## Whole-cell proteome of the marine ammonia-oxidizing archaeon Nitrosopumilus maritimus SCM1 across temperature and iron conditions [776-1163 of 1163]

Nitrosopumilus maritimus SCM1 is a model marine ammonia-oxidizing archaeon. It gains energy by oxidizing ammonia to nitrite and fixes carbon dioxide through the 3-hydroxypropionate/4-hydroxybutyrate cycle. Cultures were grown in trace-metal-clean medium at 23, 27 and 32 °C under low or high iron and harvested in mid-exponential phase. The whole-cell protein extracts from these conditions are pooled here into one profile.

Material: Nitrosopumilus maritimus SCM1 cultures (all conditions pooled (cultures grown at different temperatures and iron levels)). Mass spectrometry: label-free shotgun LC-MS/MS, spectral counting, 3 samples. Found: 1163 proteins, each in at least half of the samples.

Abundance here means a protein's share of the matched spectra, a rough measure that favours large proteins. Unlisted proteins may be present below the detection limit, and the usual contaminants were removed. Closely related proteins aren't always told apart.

- Heat shock protein DnaJ domain protein (Nmar_0737); 200 ppm
- anthranilate synthase (Nmar_0912); 200 ppm
- Uncharacterized protein (Nmar_1541); 200 ppm
- Shikimate dehydrogenase (NADP(+)) (aroE); 200 ppm
- Uncharacterized protein (Nmar_0458); 190 ppm
- THUMP domain protein (Nmar_1428); 190 ppm
- UDP-N-acetylglucosamine 2-epimerase domain-containing protein (Nmar_0147); 190 ppm
- Secondary thiamine-phosphate synthase enzyme (Nmar_0111); 190 ppm
- DUF2299 domain-containing protein (Nmar_0791); 190 ppm
- Nitrilase/cyanide hydratase and apolipoprotein N-acyltransferase (Nmar_0650); 190 ppm
- TPR repeat-containing protein (Nmar_0986); 190 ppm
- Imidazole glycerol phosphate synthase subunit HisF (hisF); 190 ppm
- 7-cyano-7-deazaguanine synthase (Nmar_0040); 190 ppm
- Uncharacterized protein (Nmar_0034); 190 ppm
- Peptidase (Nmar_1644); 190 ppm
- Transcription termination factor Tfs (Nmar_1756); 190 ppm
- Biotin--acetyl-CoA-carboxylase ligase (Nmar_0984); 190 ppm
- Phasin family protein (Nmar_0992); 190 ppm
- SirA family protein (Nmar_0669); 180 ppm
- acetate--CoA ligase (Nmar_0866); 180 ppm
- Uncharacterized protein (Nmar_1246); 180 ppm, detected in 2 of 3
- Porphyromonas-type peptidyl-arginine deiminase (Nmar_0687); 180 ppm
- Uncharacterized conserved protein UCP005026 (Nmar_0419); 180 ppm
- Small ribosomal subunit protein uS10 (rps10); 180 ppm
- Copper resistance protein D domain-containing protein (Nmar_1734); 180 ppm
- Glycosyltransferase (Nmar_0047); 180 ppm
- GINS subunit domain-containing protein (Nmar_0241); 180 ppm
- HVO-0163 N-terminal HTH domain-containing protein (Nmar_1276); 180 ppm
- Conserved hypothetical secreted protein (Nmar_0713); 180 ppm
- Tubulin/FtsZ GTPase (Nmar_1262); 180 ppm
- Gamma-glutamyltransferase (Nmar_1004); 180 ppm
- CDP-glycerol:poly(Glycerophosphate) glycerophosphotransferase (Nmar_0664); 180 ppm
- Fe(2+)-trafficking protein (Nmar_1422); 170 ppm
- UDP-N-acetylglucosamine 2-epimerase domain-containing protein (Nmar_0139); 170 ppm
- Methyltransferase type 12 (Nmar_0106); 170 ppm
- HTH marR-type domain-containing protein (Nmar_1797); 170 ppm
- KH type 1 domain protein (Nmar_1409); 170 ppm
- ROK family protein (Nmar_1576); 170 ppm
- ABC transporter related (Nmar_0329); 170 ppm
- UspA domain protein (Nmar_1274); 170 ppm
- Uncharacterized protein (Nmar_0580); 170 ppm
- Uncharacterized protein (Nmar_0956); 170 ppm
- CMP/dCMP deaminase zinc-binding (Nmar_0947); 170 ppm
- DNA polymerase II large subunit (polC); 170 ppm
- AAA ATPase central domain protein (Nmar_0270); 170 ppm
- Uncharacterized protein (Nmar_1741); 170 ppm
- Uncharacterized protein (Nmar_0470); 170 ppm
- Alpha/beta hydrolase fold (Nmar_0994); 170 ppm
- Haloacid dehalogenase domain protein hydrolase (Nmar_1556); 170 ppm
- Precorrin-4 C11-methyltransferase (Nmar_0059); 170 ppm
- 7-carboxy-7-deazaguanine synthase (queE); 170 ppm
- DSBA oxidoreductase (Nmar_0639); 170 ppm
- Excalibur domain protein (Nmar_1467); 170 ppm
- Nitroreductase (Nmar_1357); 160 ppm
- Small ribosomal subunit protein eS19 (rps19e); 160 ppm
- Outer membrane protein (Nmar_1360); 160 ppm
- Phosphopantetheine adenylyltransferase (coaD); 160 ppm
- Uncharacterized protein (Nmar_0716); 160 ppm
- Uncharacterized protein (Nmar_1506); 160 ppm
- DUF726 domain-containing protein (Nmar_0962); 160 ppm
- DNA primase large subunit PriL (priL); 160 ppm
- 6-pyruvoyl tetrahydropterin synthase (Nmar_1469); 160 ppm
- Sodium/hydrogen exchanger (Nmar_0021); 160 ppm
- Water stress and hypersensitive response domain-containing protein (Nmar_1703); 160 ppm
- Tetratricopeptide TPR_2 repeat protein (Nmar_1019); 160 ppm
- Methyltransferase type 11 (Nmar_1722); 160 ppm
- Sulfatase (Nmar_0154); 160 ppm
- Type II methyltransferase (Nmar_1319); 160 ppm
- Phosphate uptake regulator, PhoU (Nmar_0484); 160 ppm
- Peptidase M20 (Nmar_0692); 160 ppm
- Uncharacterized protein (Nmar_0051); 160 ppm
- Ribosomal RNA large subunit methyltransferase N (rlmN); 160 ppm
- Peptidase C26 (Nmar_0661); 160 ppm
- Uncharacterized protein (Nmar_1419); 160 ppm
- Precorrin-3B C17-methyltransferase (Nmar_1752); 160 ppm
- Redoxin domain protein (Nmar_0817); 160 ppm
- Kelch repeat protein (Nmar_1666); 160 ppm
- Transcriptional regulator, AsnC family (Nmar_0738); 150 ppm
- Small ribosomal subunit protein eS27 (rps27e); 150 ppm
- Uncharacterized protein (Nmar_0752); 150 ppm
- Uncharacterized protein (Nmar_1601); 150 ppm
- Phosphoribosylaminoimidazole-succinocarboxamide synthase (purC); 150 ppm
- Glycosyl transferase family 4 (Nmar_0244); 150 ppm
- Rossmann fold nucleotide-binding protein (Nmar_1030); 150 ppm
- DEAD/DEAH box helicase domain protein (Nmar_1320); 150 ppm
- Pyridoxamine 5'-phosphate oxidase family protein (Nmar_1094); 150 ppm
- CBS domain containing protein (Nmar_0764); 150 ppm
- Uncharacterized protein (Nmar_0466); 150 ppm
- Aminoglycoside N3'-acetyltransferase (Nmar_0144); 150 ppm
- Uncharacterized protein (Nmar_1436); 150 ppm
- Transcriptional regulator, AsnC family (Nmar_1587); 150 ppm
- Nucleotidyl transferase (Nmar_0424); 150 ppm
- Propanoyl-CoA C-acyltransferase (Nmar_0841); 150 ppm
- Nitroreductase (Nmar_1696); 150 ppm
- Nicotinamide-nucleotide adenylyltransferase (Nmar_0960); 150 ppm
- Uncharacterized protein (Nmar_1149); 150 ppm
- DNA primase small subunit PriS (priS); 150 ppm
- DUF1059 domain-containing protein (Nmar_0014); 150 ppm
- Uncharacterized protein (Nmar_1195); 140 ppm
- UspA domain protein (Nmar_1012); 140 ppm
- PEBP family protein (Nmar_0074); 140 ppm
- Methyltransferase type 11 (Nmar_1457); 140 ppm
- ATP--cobalamin adenosyltransferase (Nmar_0858); 140 ppm
- Blue (Type 1) copper domain protein (Nmar_1307); 140 ppm
- Uncharacterized protein (Nmar_0896); 140 ppm
- Restriction modification system DNA specificity domain (Nmar_0610); 140 ppm
- Antibiotic biosynthesis monooxygenase (Nmar_1116); 140 ppm
- Uncharacterized protein (Nmar_0717); 140 ppm
- Uncharacterized protein (Nmar_1704); 140 ppm
- DoxX family protein (Nmar_0693); 140 ppm
- Cob(II)yrinic acid a,c-diamide reductase (Nmar_1736); 140 ppm
- Uncharacterized protein (Nmar_0457); 140 ppm
- Daunorubicin resistance ABC transporter ATPase subunit (Nmar_0475); 140 ppm
- Small GTP-binding protein (Nmar_0684); 140 ppm
- L-threonylcarbamoyladenylate synthase (Nmar_1427); 140 ppm
- Uncharacterized protein (Nmar_0600); 140 ppm
- Phosphomethylpyrimidine synthase (Nmar_0543); 140 ppm
- Protein containing aminopeptidase domain (Nmar_0137); 140 ppm
- tRNA (guanine(37)-N(1))-methyltransferase (Nmar_0294); 140 ppm
- Roadblock/LAMTOR2 domain-containing protein (Nmar_0996); 130 ppm
- Poly(3-hydroxyalkanoate) polymerase subunit PhaC (Nmar_0991); 130 ppm
- Iron (Metal) dependent repressor, DtxR family (Nmar_0113); 130 ppm
- Response regulator receiver protein (Nmar_0452); 130 ppm
- UPF0201 protein Nmar_1779 (Nmar_1779); 130 ppm
- Glycosyl transferase family 2 (Nmar_0595); 130 ppm
- Cell division protein SepF (Nmar_1726); 130 ppm
- Uncharacterized protein (Nmar_0895); 130 ppm
- Cytidyltransferase-like domain-containing protein (Nmar_0252); 130 ppm
- Uncharacterized protein (Nmar_1694); 130 ppm
- Probable thymidylate kinase (tmk); 130 ppm
- Uncharacterized protein (Nmar_0364); 130 ppm
- Uncharacterized protein (Nmar_1355); 130 ppm
- Dephospho-CoA kinase, CoaE (Nmar_1780); 130 ppm
- C2H2-type domain-containing protein (Nmar_1010); 130 ppm
- GTPase HflX (hflX); 130 ppm
- Amidohydrolase (Nmar_1613); 130 ppm
- Tetratricopeptide TPR_2 repeat protein (Nmar_0351); 130 ppm
- ATPase associated with various cellular activities AAA_3 (Nmar_1643); 120 ppm, detected in 2 of 3
- Uncharacterized protein (Nmar_1194); 120 ppm
- Histidine kinase (Nmar_0656); 120 ppm
- Roadblock/LC7 family protein (Nmar_0370); 120 ppm
- Cob(I)alamin adenosyltransferase (Nmar_0078); 120 ppm
- TatD-related deoxyribonuclease (Nmar_1431); 120 ppm
- Acyl-CoA hydrolase (Nmar_0564); 120 ppm
- Asparagine synthase (Nmar_0935); 120 ppm
- Small zinc finger protein HVO-2753-like zinc-binding pocket domain-containing protein (Nmar_1221); 120 ppm
- DUF2024 domain-containing protein (Nmar_1575); 120 ppm
- Zinc-ribbon domain-containing protein (Nmar_0212); 120 ppm
- dTDP-glucose 4,6-dehydratase (Nmar_0125); 120 ppm
- Metal cation transporter (Nmar_1662); 120 ppm
- DUF35 domain-containing protein (Nmar_0840); 120 ppm
- SUF system FeS assembly protein, NifU family (Nmar_0498); 120 ppm
- Transcriptional regulator protein-like protein (Nmar_1014); 120 ppm
- tRNA pseudouridine synthase D TruD (Nmar_1198); 120 ppm
- Coenzyme Q-binding protein COQ10 START domain-containing protein (Nmar_0772); 120 ppm
- Uncharacterized protein (Nmar_0611); 120 ppm
- Uncharacterized protein (Nmar_1574); 120 ppm
- Glycerol-1-phosphate dehydrogenase [NAD(P)+] (egsA); 120 ppm
- Oxidoreductase domain protein (Nmar_0170); 120 ppm
- DEAD/DEAH box helicase domain protein (Nmar_0088); 120 ppm
- Uncharacterized protein (Nmar_0197); 120 ppm
- Riboflavin kinase (Nmar_1301); 120 ppm
- Uncharacterized protein (Nmar_0416); 120 ppm
- Histidine triad (HIT) protein (Nmar_1025); 110 ppm
- Roadblock/LAMTOR2 domain-containing protein (Nmar_1282); 110 ppm
- Probable cobalt-precorrin-6B C(15)-methyltransferase (decarboxylating) (cbiT); 110 ppm
- Ammonium transporter (Nmar_0588); 110 ppm
- Pyruvoyl-dependent arginine decarboxylase (pdaD); 110 ppm
- CARDB domain-containing protein (Nmar_0019); 110 ppm
- ABC transporter related (Nmar_1713); 110 ppm
- histidine kinase (Nmar_0249); 110 ppm
- 2-(3-amino-3-carboxypropyl)histidine synthase (Nmar_1563); 110 ppm
- DNA-directed RNA polymerase subunit Rpo12 (rpo12); 110 ppm
- Dual specificity protein phosphatase (Nmar_1760); 110 ppm
- Ribose 5-phosphate isomerase A (Nmar_0218); 110 ppm
- Uncharacterized protein (Nmar_1476); 110 ppm
- dihydropteroate synthase (Nmar_1570); 110 ppm
- F420-dependent oxidoreductase, putative (Nmar_0667); 110 ppm
- Adenylate kinase (adkA); 110 ppm
- SHOCT domain-containing protein (Nmar_0902); 110 ppm
- precorrin-2 dehydrogenase (Nmar_0511); 110 ppm
- Creatininase (Nmar_0222); 110 ppm
- Restriction modification system DNA specificity domain (Nmar_0605); 110 ppm
- Uncharacterized protein (Nmar_0442); 110 ppm
- NH(3)-dependent NAD(+) synthetase (nadE); 110 ppm
- Cyclic dehypoxanthine futalosine synthase (mqnC); 110 ppm
- Iron (Metal) dependent repressor, DtxR family (Nmar_1664); 98 ppm
- Roadblock/LAMTOR2 domain-containing protein (Nmar_0852); 98 ppm
- ORC1-type DNA replication protein (Nmar_1683); 98 ppm
- Signal transduction protein with CBS domains (Nmar_0778); 98 ppm
- Double-stranded DNA-binding domain protein (Nmar_1452); 98 ppm
- Uncharacterized protein (Nmar_0429); 98 ppm
- MobA-like NTP transferase domain-containing protein (Nmar_0662); 98 ppm
- Rieske (2Fe-2S) domain protein (Nmar_0965); 98 ppm
- indole-3-glycerol-phosphate synthase (Nmar_0914); 98 ppm
- Pyridoxamine 5'-phosphate oxidase-related FMN-binding (Nmar_0787); 98 ppm
- D-lactate dehydrogenase (cytochrome) (Nmar_0734); 98 ppm
- Uncharacterized protein (Nmar_1770); 98 ppm
- Restriction endonuclease type IV Mrr domain-containing protein (Nmar_0619); 98 ppm
- Streptogramin lyase (Nmar_1671); 98 ppm
- Uncharacterized protein (Nmar_0905); 98 ppm
- Prefoldin subunit alpha (pfdA); 98 ppm
- GRAM domain-containing protein (Nmar_1532); 98 ppm
- 8-amino-7-oxononanoate synthase (Nmar_0819); 98 ppm
- Superoxide dismutase (Nmar_0729); 98 ppm
- Fibrillarin-like rRNA/tRNA 2'-O-methyltransferase (flpA); 98 ppm
- 1-(5-phosphoribosyl)-5-amino-4-imidazole-carboxylate (AIR) carboxylase (Nmar_0337); 98 ppm
- Protoheme IX farnesyltransferase (ctaB); 98 ppm
- Endonuclease III (nth); 98 ppm
- Peptidylprolyl isomerase (Nmar_1253); 98 ppm
- Glutamine amidotransferase class-I (Nmar_1310); 98 ppm
- Agmatinase (Nmar_0925); 98 ppm
- Aminotransferase class V (Nmar_1763); 98 ppm
- 5-amino-6-(D-ribitylamino)uracil--L-tyrosine 4-hydroxyphenyl transferase (Nmar_0592); 97 ppm
- Uncharacterized protein (Nmar_0350); 97 ppm
- Histidine kinase (Nmar_1440); 97 ppm
- non-specific serine/threonine protein kinase (Nmar_1410); 97 ppm
- FAD dependent oxidoreductase (Nmar_0409); 89 ppm
- histidine kinase (Nmar_0460); 89 ppm, detected in 2 of 3
- Signal transduction protein with CBS domains (Nmar_1271); 89 ppm
- Orotidine 5'-phosphate decarboxylase (Nmar_1418); 89 ppm
- Short-chain dehydrogenase/reductase SDR (Nmar_0044); 88 ppm
- DUF192 domain-containing protein (Nmar_1050); 88 ppm
- Transcriptional regulator, AsnC family (Nmar_1001); 88 ppm
- Phosphate uptake regulator, PhoU (Nmar_1717); 88 ppm
- Uncharacterized protein (Nmar_1460); 88 ppm
- Uncharacterized protein (Nmar_1743); 88 ppm
- Uncharacterized protein (Nmar_1437); 88 ppm
- Excinuclease ABC, C subunit (Nmar_1103); 88 ppm
- Rhomboid family protein (Nmar_1635); 88 ppm
- Tyr recombinase domain-containing protein (Nmar_1377); 88 ppm
- Dehydrogenase (Flavoprotein)-like protein (Nmar_1220); 88 ppm
- Aliphatic sulfonates family ABC transporter, periplsmic ligand-binding protein (Nmar_1285); 88 ppm
- tRNA (guanine(26)-N(2))-dimethyltransferase (Nmar_1394); 88 ppm
- SNF7 (Nmar_0061); 88 ppm
- cysteine desulfurase (Nmar_0341); 88 ppm
- Transposase (Nmar_0904); 88 ppm
- Glutamine amidotransferase class-I (Nmar_0068); 88 ppm
- 2-hydroxy-3-oxopropionate reductase (Nmar_0635); 88 ppm
- Alba, DNA/RNA-binding protein (Nmar_0933); 88 ppm
- Restriction modification system DNA specificity domain (Nmar_0607); 88 ppm, detected in 2 of 3
- DNA double-strand break repair protein Mre11 (mre11); 88 ppm
- DUF309 domain-containing protein (Nmar_0536); 79 ppm
- Uncharacterized protein (Nmar_0043); 79 ppm
- 3-isopropylmalate dehydratase (Nmar_0423); 79 ppm
- Hemerythrin HHE cation binding domain protein (Nmar_1610); 79 ppm
- Uncharacterized protein (Nmar_1402); 79 ppm
- Uncharacterized protein (Nmar_1711); 79 ppm
- Uncharacterized protein (Nmar_1241); 79 ppm
- Uncharacterized protein (Nmar_0946); 79 ppm
- Transcriptional regulator, ArsR family (Nmar_0785); 78 ppm, detected in 2 of 3
- Uncharacterized protein (Nmar_0453); 78 ppm
- Uncharacterized protein (Nmar_0031); 78 ppm
- RiboL-PSP-HEPN domain-containing protein (Nmar_0887); 78 ppm
- Phosphoribosylformylglycinamidine synthase subunit PurQ (purQ); 78 ppm
- Uncharacterized protein (Nmar_1031); 78 ppm
- PUA domain containing protein (Nmar_1603); 78 ppm
- Uncharacterized protein (Nmar_1679); 78 ppm
- Uncharacterized protein (Nmar_0118); 78 ppm
- histidine kinase (Nmar_1299); 78 ppm
- tRNA-binding domain protein (Nmar_0597); 78 ppm
- Uncharacterized protein (Nmar_1009); 78 ppm
- AAA ATPase central domain protein (Nmar_1088); 69 ppm, detected in 2 of 3
- GIY-YIG domain-containing protein (Nmar_0889); 69 ppm
- 2-phospho-L-lactate guanylyltransferase (cofC); 69 ppm
- Ion transport protein (Nmar_1005); 69 ppm
- DUF3179 domain-containing protein (Nmar_1096); 69 ppm, detected in 2 of 3
- Uncharacterized protein (Nmar_1305); 69 ppm
- Alcohol dehydrogenase GroES domain protein (Nmar_1193); 69 ppm
- Uncharacterized protein (Nmar_1739); 69 ppm
- Large ribosomal subunit protein eL24 (rpl24e); 69 ppm
- tRNA intron endonuclease (Nmar_1039); 69 ppm
- Prefoldin subunit beta (pfdB); 69 ppm
- Uncharacterized protein (Nmar_1370); 69 ppm
- Uncharacterized protein (Nmar_0704); 68 ppm
- GTPase (Nmar_0042); 68 ppm
- Chromosome segregation and condensation protein ScpB (Nmar_0521); 68 ppm
- Uncharacterized protein (Nmar_1434); 68 ppm
- Ribosomal-protein-alanine acetyltransferase (Nmar_0292); 68 ppm
- Rieske (2Fe-2S) domain protein (Nmar_0308); 68 ppm
- TENA/THI-4 domain protein (Nmar_0288); 68 ppm
- Ribosomal protein S30 (Nmar_1387); 68 ppm
- Uncharacterized protein (Nmar_0469); 68 ppm
- Ribosomal RNA large subunit methyltransferase E (rlmE); 68 ppm
- Transcriptional regulator (Nmar_1497); 68 ppm
- 5-formyltetrahydrofolate cyclo-ligase (Nmar_1118); 68 ppm
- Proteasome assembly chaperone 3 (Nmar_1598); 68 ppm
- Type-4 uracil-DNA glycosylase (Nmar_1056); 68 ppm
- 2,5-diamino-6-(ribosylamino)-4(3H)-pyrimidinone 5'-phosphate reductase (Nmar_1612); 68 ppm
- Response regulator receiver protein (Nmar_1045); 68 ppm
- PRC-barrel domain-containing protein (Nmar_0474); 59 ppm, detected in 2 of 3
- Glyoxalase/bleomycin resistance protein/dioxygenase (Nmar_0953); 59 ppm
- Three-Cys-motif partner protein TcmP (Nmar_1159); 59 ppm
- Uncharacterized protein (Nmar_0499); 59 ppm, detected in 2 of 3
- Translin (Nmar_0319); 59 ppm
- Sec-independent protein translocase protein TatC (tatC); 59 ppm
- EVE domain-containing protein (Nmar_1486); 59 ppm
- Pyridoxamine 5'-phosphate oxidase-related FMN-binding (Nmar_1106); 59 ppm
- DNA polymerase II small subunit (polB); 59 ppm
- Intracellular proteinase inhibitor BsuPI domain-containing protein (Nmar_0407); 59 ppm
- Periplasmic binding protein (Nmar_0976); 59 ppm
- tRNA (5-methylaminomethyl-2-thiouridylate)-methyltransferase (Nmar_1725); 59 ppm
- Sulfatase-modifying factor enzyme domain-containing protein (Nmar_0657); 59 ppm
- Methylase (Nmar_1380); 58 ppm
- phosphomevalonate dehydratase (Nmar_0054); 58 ppm
- UspA domain protein (Nmar_1768); 49 ppm, detected in 2 of 3
- 6-hydroxymethyl-7,8-dihydropterin pyrophosphokinase (mptE); 49 ppm, detected in 2 of 3
- Methionyl-tRNA formyltransferase-like protein (Nmar_0134); 49 ppm
- Uncharacterized protein (Nmar_0143); 49 ppm
- CoA-binding domain protein (Nmar_0982); 49 ppm
- Uncharacterized protein (Nmar_1451); 49 ppm
- Sulfatase (Nmar_0663); 49 ppm
- peptidylprolyl isomerase (Nmar_0942); 49 ppm
- ArnR1-like winged helix-turn-helix domain-containing protein (Nmar_0824); 49 ppm
- non-specific serine/threonine protein kinase (Nmar_1783); 49 ppm
- DNA polymerase IV (dbh); 49 ppm
- Arsenite methyltransferase (Nmar_0565); 49 ppm, detected in 2 of 3
- Uncharacterized protein (Nmar_0574); 49 ppm
- Sugar nucleotidyltransferase-like protein (Nmar_0157); 49 ppm
- threonine-phosphate decarboxylase (Nmar_1585); 49 ppm
- tRNA pseudouridine synthase Pus10 (pus10); 49 ppm
- NAD-dependent protein deacylase (cobB); 49 ppm
- Uncharacterized protein (Nmar_1270); 49 ppm
- DUF427 domain-containing protein (Nmar_0782); 49 ppm, detected in 2 of 3
- DNA (cytosine-5-)-methyltransferase (Nmar_1473); 49 ppm, detected in 2 of 3
- Pyridoxamine 5'-phosphate oxidase-related FMN-binding (Nmar_0178); 49 ppm, detected in 2 of 3
- NHL repeat containing protein (Nmar_0477); 49 ppm, detected in 2 of 3
- Inorganic pyrophosphatase (ppa); 40 ppm, detected in 2 of 3
- Uncharacterized protein (Nmar_1187); 40 ppm, detected in 2 of 3
- Transcriptional regulator, AsnC family (Nmar_1715); 40 ppm, detected in 2 of 3
- YkgJ family cysteine cluster protein (Nmar_0525); 40 ppm, detected in 2 of 3
- UspA domain-containing protein (Nmar_1300); 40 ppm, detected in 2 of 3
- Uncharacterized protein (Nmar_1067); 40 ppm, detected in 2 of 3
- Uncharacterized protein (Nmar_1504); 39 ppm, detected in 2 of 3
- Chorismate dehydratase (mqnA); 39 ppm, detected in 2 of 3
- N-acetyltransferase domain-containing protein (Nmar_0133); 39 ppm, detected in 2 of 3
- SNF7 protein (Nmar_0029); 39 ppm, detected in 2 of 3
- Uncharacterized protein (Nmar_1174); 39 ppm
- GCN5-related N-acetyltransferase (Nmar_0309); 39 ppm
- Radical SAM domain protein (Nmar_0217); 39 ppm
- Uncharacterized protein (Nmar_1189); 39 ppm
- Glycosyl transferase family 2 (Nmar_0123); 39 ppm
- Uncharacterized protein (Nmar_0862); 39 ppm
- DNA repair protein (Nmar_0577); 39 ppm
- Glyoxalase (Nmar_0233); 39 ppm
- RecA/RadA recombinase-like protein (Nmar_0087); 39 ppm
- D-aminoacyl-tRNA deacylase (dtdA); 39 ppm
- C2H2-type domain-containing protein (Nmar_0632); 39 ppm, detected in 2 of 3
- DUF2203 domain-containing protein (Nmar_0939); 39 ppm, detected in 2 of 3
- 4'-phosphopantetheinyl transferase (Nmar_0138); 39 ppm, detected in 2 of 3
- Cyclase family protein (Nmar_0142); 39 ppm, detected in 2 of 3
- Ferredoxin (Nmar_1024); 39 ppm
- Uncharacterized protein (Nmar_0533); 39 ppm
- Transcriptional regulator, ArsR family (Nmar_0487); 39 ppm
- Probable cobyric acid synthase (cobQ); 39 ppm
- tRNA N6-adenosine threonylcarbamoyltransferase (kae1); 39 ppm
- Periplasmic solute binding protein (Nmar_1655); 39 ppm, detected in 2 of 3
- Non-canonical purine NTP pyrophosphatase, rdgB/HAM1 family (Nmar_1530); 39 ppm, detected in 2 of 3
- Uncharacterized protein (Nmar_1572); 39 ppm, detected in 2 of 3
- HTH arsR-type domain-containing protein (Nmar_0326); 39 ppm, detected in 2 of 3
- peptide-methionine (R)-S-oxide reductase (Nmar_0697); 39 ppm, detected in 2 of 3
- DUF385 domain-containing protein (Nmar_0473); 39 ppm, detected in 2 of 3
- Transcriptional regulator, TrmB (Nmar_1091); 39 ppm, detected in 2 of 3
- Oligopeptide/dipeptide ABC transporter, ATPase subunit (Nmar_1064); 39 ppm, detected in 2 of 3
- Uncharacterized protein (Nmar_0677); 39 ppm, detected in 2 of 3
- GAF sensor protein (Nmar_1695); 30 ppm, detected in 2 of 3
- DUF3139 domain-containing protein (Nmar_1459); 30 ppm, detected in 2 of 3
- DNA-directed RNA polymerase subunit Rpo10 (rpo10); 30 ppm, detected in 2 of 3
- DUF1059 domain-containing protein (Nmar_0235); 30 ppm, detected in 2 of 3
- Uncharacterized protein (Nmar_1799); 30 ppm, detected in 2 of 3
- Asparagine synthase (Nmar_1466); 30 ppm, detected in 2 of 3
- Uncharacterized protein (Nmar_0219); 29 ppm, detected in 2 of 3
- NAD-dependent epimerase/dehydratase (Nmar_0084); 29 ppm, detected in 2 of 3
- Copper-containing nitrite reductase (Nmar_1663); 29 ppm, detected in 2 of 3
- Histidine triad (HIT) protein (Nmar_0883); 29 ppm
- Fibronectin type III domain protein (Nmar_1073); 29 ppm
- Ribosomal RNA adenine methylase transferase (Nmar_1381); 29 ppm
- Exosome protein (Nmar_1513); 29 ppm
- Lactate/malate dehydrogenase (Nmar_0676); 29 ppm
- tRNA (guanine(10)-N(2))-dimethyltransferase (Nmar_1775); 29 ppm
- Aminotransferase (Nmar_0865); 29 ppm
- Hemerythrin-like domain-containing protein (Nmar_0022); 29 ppm, detected in 2 of 3
- Uncharacterized protein (Nmar_0861); 29 ppm, detected in 2 of 3
- Zn-dependent metallo-hydrolase RNA specificity domain-containing protein (Nmar_1113); 29 ppm, detected in 2 of 3
- DUF373 family protein (Nmar_1415); 29 ppm, detected in 2 of 3
- Regulatory protein AsnC/Lrp family (Nmar_0710); 29 ppm, detected in 2 of 3
- Glucose sorbosone dehydrogenase (Nmar_0371); 29 ppm, detected in 2 of 3
- ERCC4 domain protein (Nmar_0437); 29 ppm, detected in 2 of 3